== LSM complex subunit lsm7 (lsm7), Schizosaccharomyces pombe ==

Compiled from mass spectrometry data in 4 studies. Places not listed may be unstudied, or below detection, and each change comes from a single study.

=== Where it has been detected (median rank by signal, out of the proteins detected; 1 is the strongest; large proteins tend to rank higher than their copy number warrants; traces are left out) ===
- cultured cells | rank 810 of 2400 (3 studies, 690 to 890)

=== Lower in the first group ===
- thiamine (4 h, slp1 repression) vs 0 h, in fission yeast p41-nmt1:slp1 cells grown in EMM: 1.9× (n=4)
- thiamine (5 h, slp1 repression) vs 0 h, in fission yeast p41-nmt1:slp1 cells grown in EMM: 2× (n=4)
- thiamine (6 h, slp1 repression) vs 0 h, in fission yeast p41-nmt1:slp1 cells grown in EMM: 2.6× (n=4)

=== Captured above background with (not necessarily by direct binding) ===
- Bin3-Protein A pull-down vs untagged control pull-down, in Protein A pull-downs from Schizosaccharomyces pombe cells: quantified only in Bin3 bait (n=2)